## Yersinia pestis 4-hydroxy-3-methylbut-2-en-1-yl diphosphate synthase (flavodoxin) (ispG)

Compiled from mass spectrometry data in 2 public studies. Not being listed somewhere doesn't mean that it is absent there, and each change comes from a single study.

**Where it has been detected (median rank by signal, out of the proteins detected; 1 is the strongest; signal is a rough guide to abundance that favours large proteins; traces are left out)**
  cultured cells | #520 of 1600 (1 study)
  flea proventriculus (Yersinia pestis with Xenopsylla cheopis) | #680 of 1300 (1 study)

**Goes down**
  hdfR deletion vs wild type, grown at 37 °C — Yersinia pestis KIM10+ grown in LB broth at 37 °C to mid-exponential phase — 1.5x (n=5)